== Protein content of non-failing human left ventricular septum (1 to 555 of 7216) ==

Left ventricular septal tissue was taken from adult men with non-failing hearts who died of noncardiac causes, and served as controls in a study of heart failure. The tissue was lysed whole and its proteins identified by label-free data-independent mass spectrometry.

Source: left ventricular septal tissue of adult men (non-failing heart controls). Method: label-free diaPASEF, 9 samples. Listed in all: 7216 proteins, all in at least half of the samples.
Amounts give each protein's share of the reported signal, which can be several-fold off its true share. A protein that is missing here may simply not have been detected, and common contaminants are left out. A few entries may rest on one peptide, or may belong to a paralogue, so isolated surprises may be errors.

gene	abundance (%)	seen_in
MDH1	1.2	9/9
TNNC1	0.99	9/9
SLC25A4	0.96	9/9
MYH7	0.88	9/9
ACTN2	0.86	9/9
ATP5F1A	0.86	9/9
CKMT2	0.73	9/9
GAPDH	0.68	9/9
ATP5F1B	0.68	9/9
MYBPC3	0.64	9/9
DES	0.63	9/9
MB	0.61	9/9
HADHB	0.6	9/9
IDH2	0.59	9/9
ACTC1	0.59	9/9
ACTB	0.57	9/9
ATP5PO	0.55	9/9
PRDX3	0.55	9/9
CKM	0.54	9/9
FABP3	0.54	9/9
ACO2	0.54	9/9
MDH2	0.54	9/9
FHL2	0.54	9/9
ALDOA	0.52	9/9
MYL3	0.52	9/9
TNNI3	0.51	9/9
PKM	0.48	9/9
SLC25A5	0.48	9/9
HSPA1A/HSPA1B	0.47	9/9
GOT2	0.46	9/9
GOT1	0.45	9/9
DECR1	0.45	9/9
MYOM1	0.45	9/9
HSPB1	0.44	9/9
ALB	0.43	9/9
HBB	0.42	9/9
TPI1	0.41	9/9
TTN	0.4	9/9
ACTN4	0.4	9/9
ATP5F1C	0.4	9/9
H2AC4/H2AC25/H2AC6	0.39	9/9
TPM3	0.39	9/9
COX6B1	0.39	9/9
COX4I1	0.39	9/9
FLNC	0.38	9/9
TPM1	0.37	9/9
MYL2	0.37	9/9
LDHB	0.37	9/9
NDUFA4	0.36	9/9
ETFB	0.36	9/9
CRYAB	0.35	9/9
NDUFS1	0.35	9/9
ACADVL	0.35	9/9
RPS27A	0.34	9/9
GPI	0.34	9/9
ACAT1	0.33	9/9
ATP5MF	0.33	9/9
TNNT2	0.33	9/9
CYCS	0.33	9/9
CKB	0.33	9/9
ATP2A2	0.33	9/9
VDAC2	0.33	9/9
MT-CO2	0.32	9/9
FHL1	0.32	9/9
NNT	0.32	9/9
MYL4	0.31	9/9
PRDX6	0.31	9/9
LDB3	0.31	9/9
UQCRFS1	0.3	9/9
CS	0.3	9/9
HSPA8	0.3	9/9
TUBA1B	0.3	9/9
CSRP3	0.29	9/9
HSP90AB1	0.28	9/9
DLAT	0.28	9/9
TUBB4B	0.27	9/9
ACADM	0.27	9/9
HADHA	0.27	9/9
ATP5PB	0.26	9/9
ETFA	0.26	9/9
APOA1	0.26	9/9
MYOZ2	0.26	9/9
MYH8	0.25	9/9
PCNX2	0.25	9/9
EEF1A1	0.25	9/9
VDAC1	0.25	9/9
PDHB	0.25	9/9
FLNB	0.25	9/9
ENO1	0.24	9/9
PGK1	0.24	9/9
YWHAG	0.24	9/9
PSAP	0.24	9/9
TPM2	0.24	9/9
NDUFA9	0.23	9/9
MYOM2	0.23	9/9
ANXA6	0.22	9/9
ATP5PD	0.22	9/9
LGALS1	0.22	9/9
SORBS2	0.22	9/9
DLST	0.22	9/9
NDUFS3	0.22	9/9
VIM	0.22	9/9
ACTBL2	0.22	9/9
ECH1	0.21	9/9
ATP5F1D	0.21	9/9
SLC25A11	0.21	9/9
UQCRC1	0.21	9/9
PDHA1	0.21	9/9
PDLIM5	0.21	9/9
AK1	0.2	9/9
UQCRC2	0.2	9/9
ACSL1	0.2	9/9
MYH3	0.2	9/9
COX7A1	0.2	9/9
ACAA2	0.2	9/9
AIFM1	0.2	9/9
ENO3	0.2	9/9
PEBP1	0.19	9/9
PGAM1	0.19	9/9
SERPINA1	0.19	9/9
PYGB	0.19	9/9
NIPSNAP2	0.19	9/9
CYC1	0.19	9/9
SDHB	0.18	9/9
ATP2A1	0.18	9/9
HADH	0.18	9/9
ACOT1	0.18	9/9
VCL	0.18	9/9
HSPE1	0.18	9/9
PFKM	0.18	9/9
NDUFA13	0.18	9/9
PRDX2	0.18	9/9
PHB1	0.18	9/9
YWHAE	0.18	9/9
CASQ2	0.18	9/9
LDHA	0.17	9/9
DLD	0.17	9/9
ATP5MG	0.16	9/9
COL6A3	0.16	9/9
NDUFB10	0.16	9/9
HBA1	0.16	9/9
CFL2	0.16	9/9
VDAC3	0.16	9/9
PRDX5	0.16	9/9
CTSD	0.16	9/9
UQCRB	0.15	9/9
NDUFS2	0.15	9/9
OGDH	0.15	9/9
S100A1	0.15	9/9
PGAM2	0.15	9/9
SLC25A12	0.15	9/9
ANXA2	0.15	9/9
IGHG1	0.15	9/9
ALDH2	0.15	9/9
NDUFV1	0.15	9/9
HSPB7	0.15	9/9
COX7B	0.15	8/9
HBG1	0.15	9/9
TGM2	0.15	9/9
CFL1	0.15	9/9
PHB2	0.15	9/9
TUFM	0.15	9/9
HSPB6	0.15	9/9
FH	0.14	9/9
RDX	0.14	9/9
ADH5	0.14	9/9
SRL	0.14	9/9
NDUFB3	0.14	9/9
MYOM3	0.14	9/9
UQCRH	0.14	9/9
HSPA9	0.14	9/9
NDUFA10	0.14	9/9
ECI1	0.14	9/9
NEBL	0.14	9/9
SOD2	0.14	9/9
CRIP2	0.14	9/9
IDH3A	0.14	9/9
PDLIM1	0.14	9/9
PRDX1	0.13	9/9
NDUFS7	0.13	9/9
EEF2	0.13	9/9
PKLR	0.13	9/9
HSP90AA1	0.13	9/9
HPX	0.13	9/9
PDHA2	0.13	9/9
NDUFS5	0.13	9/9
ETFDH	0.13	9/9
GSTO1	0.13	9/9
HSPA2	0.13	9/9
SLC25A3	0.13	9/9
UGP2	0.12	9/9
GSN	0.12	9/9
COX8A	0.12	9/9
COL6A2	0.12	9/9
CD36	0.12	9/9
ACTA1	0.12	9/9
COL6A1	0.12	9/9
RNH1	0.12	9/9
PKP2	0.12	9/9
PGM1	0.12	9/9
COX5B	0.12	9/9
GLUD1	0.12	9/9
CHCHD3	0.12	9/9
NDUFA8	0.11	9/9
DCN	0.11	9/9
IMMT	0.11	9/9
DSP	0.11	9/9
COX7A2	0.11	9/9
SORBS1	0.11	9/9
NDUFV2	0.11	9/9
VCP	0.11	9/9
ASAH1	0.11	9/9
MT-ATP6	0.11	9/9
IGKC	0.11	9/9
SUCLA2	0.11	9/9
APOO	0.11	9/9
AHNAK	0.11	9/9
PGM5	0.11	9/9
CTNNB1	0.11	9/9
H2BC12/H2BC4	0.11	9/9
NDUFB9	0.1	9/9
PLEC	0.1	9/9
HSPA5	0.1	9/9
OXCT1	0.1	9/9
EHD2	0.1	9/9
TF	0.1	9/9
SUCLG2	0.1	9/9
NDUFA2	0.1	9/9
NDUFB5	0.1	9/9
PARK7	0.1	9/9
H1-4	0.1	9/9
COX6C	0.1	9/9
AKR1B1	0.099	9/9
POLR2B	0.098	9/9
DSTN	0.098	9/9
LMNA	0.098	9/9
TUBA4A	0.097	9/9
SUCLG1	0.097	9/9
C3	0.097	9/9
SDHA	0.097	9/9
PPIA	0.097	9/9
CISD1	0.096	9/9
MAOA	0.096	9/9
SERPINB6	0.095	9/9
COX5A	0.095	9/9
NDUFS8	0.093	9/9
SYNPO2L	0.093	9/9
HK1	0.093	9/9
NDUFA7	0.093	9/9
HSPG2	0.092	9/9
HSP90B1	0.092	9/9
HP	0.092	9/9
NDUFA6	0.091	9/9
EEF1A2	0.09	9/9
SERPINA3	0.089	9/9
H3C1	0.089	9/9
SELENBP1	0.087	9/9
ANXA5	0.087	9/9
HSDL2	0.086	9/9
SPTAN1	0.086	9/9
HIBADH	0.086	9/9
CSTB	0.085	9/9
CYB5R3	0.084	9/9
GPD1L	0.084	9/9
IGLC2	0.084	9/9
CRYM	0.083	9/9
ATP1A3	0.082	9/9
ENO2	0.081	9/9
NDUFB4	0.079	9/9
MAOB	0.079	9/9
FUCA1	0.078	9/9
CDH2	0.078	9/9
ATP5PF	0.078	9/9
CAVIN1	0.077	9/9
UBE2N	0.076	9/9
PDHX	0.076	9/9
BSG	0.076	9/9
HSPD1	0.076	9/9
FABP5	0.076	9/9
SPTBN1	0.074	9/9
TUBA4B	0.073	9/9
NDUFA5	0.073	9/9
CALM1/CALM2/CALM3	0.072	9/9
WDR1	0.072	9/9
ORM1	0.072	9/9
PDIA3	0.071	9/9
IGHG3	0.07	9/9
OBSCN	0.07	9/9
PFKP	0.07	9/9
PYGL	0.07	9/9
PCMT1	0.07	9/9
MGST3	0.07	9/9
MPC2	0.069	9/9
LAMB2	0.069	9/9
DBI	0.069	9/9
ANXA11	0.068	9/9
MACROD1	0.068	9/9
BGN	0.068	9/9
NDUFA12	0.067	9/9
HSPA1L	0.067	9/9
ALDOC	0.067	9/9
NIPSNAP3B	0.067	9/9
LAMC1	0.067	9/9
COL4A1	0.067	9/9
XIRP1	0.067	9/9
ATP1B1	0.066	9/9
AGL	0.066	9/9
CAV1	0.066	9/9
PHYHIP	0.066	9/9
CYB5R1	0.066	9/9
GSTM2	0.065	9/9
GATD3	0.064	9/9
HNRNPA2B1	0.064	9/9
ALDH6A1	0.064	9/9
SAMM50	0.064	9/9
TXN	0.063	9/9
DMD	0.063	9/9
GSTM3	0.063	9/9
MYL12B/MYL12A	0.062	9/9
NID1	0.062	9/9
PCBP2	0.062	9/9
SMYD1	0.062	9/9
HRC	0.062	9/9
AK3	0.062	9/9
PFKL	0.062	9/9
DGLUCY	0.061	9/9
SPATA20	0.061	9/9
JUP	0.059	9/9
ESD	0.059	9/9
ABLIM1	0.059	9/9
SMPX	0.058	9/9
GLO1	0.058	9/9
EIF4A1	0.058	9/9
RAN	0.058	9/9
AK4	0.058	9/9
NDUFB11	0.058	9/9
TCAP	0.058	9/9
MCCC1	0.058	9/9
ALDH9A1	0.058	9/9
HSPB2	0.058	9/9
LONP1	0.057	9/9
CDH13	0.057	9/9
AFG3L2	0.057	9/9
IGHA1	0.057	9/9
AK2	0.057	9/9
ATP5MK	0.056	9/9
IGHV3-33	0.056	9/9
PCBP1	0.056	9/9
CALR	0.056	9/9
MAP4	0.056	9/9
PPP2R1A	0.055	9/9
P4HB	0.055	9/9
ADPRHL1	0.054	9/9
ALDH1A2	0.054	9/9
SLC25A6	0.053	9/9
EHD4	0.053	9/9
SYNM	0.053	9/9
CANX	0.053	9/9
PFN1	0.053	9/9
MTX2	0.053	9/9
ECHS1	0.053	9/9
CRYZ	0.053	9/9
CPT1B	0.052	9/9
NDUFB1	0.051	9/9
GRHPR	0.051	9/9
NDUFS4	0.05	9/9
HIGD1A	0.05	9/9
MYH6	0.05	9/9
NACA	0.05	9/9
AP3D1	0.05	9/9
CAMK2D	0.05	9/9
DCXR	0.05	9/9
NDUFAB1	0.05	9/9
NDRG2	0.049	9/9
GBE1	0.049	9/9
PPIF	0.049	9/9
UQCR11	0.049	9/9
HSPB8	0.049	9/9
LRPPRC	0.049	9/9
COL1A1	0.048	9/9
LUM	0.048	9/9
NID2	0.048	9/9
TMOD1	0.048	9/9
SLMAP	0.047	9/9
S100A6	0.047	9/9
NDUFC2	0.047	9/9
GYG1	0.047	9/9
PSMD3	0.047	9/9
YWHAZ	0.046	9/9
IDH3G	0.046	9/9
APCS	0.046	9/9
BDH1	0.046	9/9
GSTP1	0.046	9/9
GNB1	0.046	9/9
FGB	0.046	9/9
IMPA1	0.045	9/9
SLC25A20	0.045	9/9
TUBB	0.045	9/9
LAMA2	0.045	9/9
FIS1	0.045	9/9
CLTC	0.045	9/9
ANXA7	0.044	9/9
ATP5F1E	0.044	9/9
ATP5ME	0.044	9/9
SOD1	0.044	9/9
PRPH	0.043	9/9
H4C1	0.043	9/9
PPP1R12B	0.042	9/9
KYAT3	0.042	9/9
DPYSL2	0.042	9/9
ACTG1	0.041	9/9
RAB1B	0.041	9/9
PYGM	0.041	9/9
MCCC2	0.041	9/9
ACTN3	0.041	9/9
ACO1	0.041	9/9
MT-ND2	0.041	9/9
ACOT9	0.04	9/9
LGALS3	0.04	9/9
NPEPPS	0.04	9/9
PSME1	0.04	9/9
CTNNA1	0.04	9/9
PLIN4	0.04	9/9
FABP7	0.039	9/9
BCKDHB	0.039	9/9
ALDH5A1	0.039	9/9
CP	0.039	9/9
CRAT	0.039	9/9
DDT	0.038	9/9
UQCRQ	0.038	9/9
FGG	0.038	9/9
ATP5IF1	0.038	9/9
HNRNPC	0.038	9/9
NAXE	0.038	9/9
EEF1G	0.038	9/9
CLIC4	0.038	9/9
MT-ATP8	0.038	9/9
ORM2	0.038	9/9
DYNC1H1	0.038	9/9
MSN	0.038	9/9
PPP2CB	0.038	9/9
TUBB4A	0.038	9/9
CAVIN2	0.037	9/9
SGCD	0.037	9/9
NDUFB7	0.037	9/9
DAG1	0.037	9/9
SGCB	0.037	9/9
CTNNA3	0.037	9/9
NME2	0.037	9/9
APOA2	0.037	9/9
RPLP2	0.037	9/9
ALDH4A1	0.037	9/9
CD81	0.037	9/9
MLIP	0.037	9/9
HAGH	0.037	9/9
TTR	0.036	9/9
FLNA	0.036	9/9
APOOL	0.036	9/9
ARL6IP5	0.036	9/9
ATAD1	0.036	9/9
NDUFS6	0.036	9/9
ADSS1	0.035	9/9
HNRNPK	0.035	9/9
AUH	0.035	9/9
C1QBP	0.035	9/9
ZNF546	0.035	9/9
YWHAQ	0.035	9/9
COX17	0.035	9/9
PRELP	0.035	9/9
GYS1	0.035	9/9
COL15A1	0.034	9/9
COX7C	0.034	9/9
NDUFA11	0.034	9/9
TAGLN	0.034	9/9
MYL6B	0.034	9/9
IGHA2	0.034	9/9
ECI2	0.034	9/9
GPX3	0.033	9/9
BLVRB	0.033	9/9
ACSS1	0.033	9/9
RPLP0P6	0.033	9/9
NIBAN1	0.033	9/9
OGN	0.033	9/9
RPS3	0.033	9/9
GDI2	0.033	9/9
MTCH2	0.033	9/9
ACTN1	0.033	9/9
SYNPO2	0.033	9/9
QDPR	0.033	9/9
RAC1	0.032	9/9
CD59	0.032	9/9
ANXA3	0.032	9/9
NDUFV3	0.032	9/9
ACOT13	0.032	9/9
YWHAB	0.032	9/9
RYR2	0.032	9/9
RPSA	0.032	9/9
EZR	0.032	9/9
MT-CO1	0.032	9/9
TMSB4X	0.032	9/9
MLYCD	0.032	9/9
PRKACA	0.032	9/9
RAP1B	0.032	9/9
ARF1	0.031	9/9
AHCY	0.031	9/9
ARHGDIA	0.031	9/9
PSMA7	0.031	9/9
APOH	0.031	9/9
CAP1	0.031	9/9
PSMA6	0.031	9/9
PDLIM3	0.031	9/9
PDIA6	0.031	9/9
ATP1A1	0.031	9/9
PPA2	0.031	9/9
UNC45B	0.031	9/9
RPS7	0.031	9/9
OLA1	0.03	9/9
ERP29	0.03	9/9
TGFBI	0.03	9/9
MYH9	0.03	9/9
KGD4	0.03	9/9
HHATL	0.03	9/9
CNDP2	0.03	9/9
COQ8A	0.03	9/9
ZCCHC7	0.029	9/9
RACK1	0.029	9/9
AAMDC	0.029	9/9
CAPNS1	0.029	9/9
UBE2V1	0.029	9/9
DYNLL1	0.029	9/9
EIF4H	0.029	9/9
ITGA7	0.029	9/9
LETM1	0.029	9/9
DDOST	0.029	9/9
STIP1	0.029	9/9
ANXA1	0.029	9/9
HIBCH	0.028	9/9
LGALS3BP	0.028	9/9
COL18A1	0.028	9/9
NDUFB8	0.028	9/9
FBN1	0.028	9/9
COQ9	0.028	9/9
MYH11	0.028	9/9
PAFAH1B1	0.028	9/9
IKBKG	0.028	9/9
CAST	0.028	9/9
FUNDC2	0.028	9/9
RPLP1	0.027	9/9
WARS1	0.027	9/9
CCT3	0.027	9/9
PCYOX1	0.027	9/9
LRG1	0.027	9/9
CCT8	0.027	9/9
BRCA1	0.027	9/9
SYNPO	0.027	9/9

The values are each protein's percentage share of the total protein signal, not absolute amounts. Sarcomeric proteins (cardiac troponins, β-myosin MYH7, cardiac actin, myosin-binding protein C) and mitochondrial energy enzymes (ATP synthase subunits, the ADP/ATP translocase, mitochondrial creatine kinase, mitochondrial malate dehydrogenase) rank among the highest, as expected for working myocardium. Cytoplasmic malate dehydrogenase has the largest share. Myoglobin and heart fatty acid-binding protein are also near the top. Albumin and haemoglobin probably come from blood retained in the tissue.